# Phospholipid-transporting ATPase FetA (Atp8b5) in Mus musculus

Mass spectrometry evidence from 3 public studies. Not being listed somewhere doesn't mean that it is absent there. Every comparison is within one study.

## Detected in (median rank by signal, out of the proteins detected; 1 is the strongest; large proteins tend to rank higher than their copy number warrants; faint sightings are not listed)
• urine | rank 380 of 580 (1 study)
• cortical GFP-negative cells | rank 1100 of 3200 (1 study)
• quadriceps muscle | rank 1300 of 2100 (1 study)

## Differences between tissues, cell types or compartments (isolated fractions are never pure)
• GFP-positive interneurons vs GFP-negative cells, both from sham mice, in Mus musculus: 29-fold lower (n=6)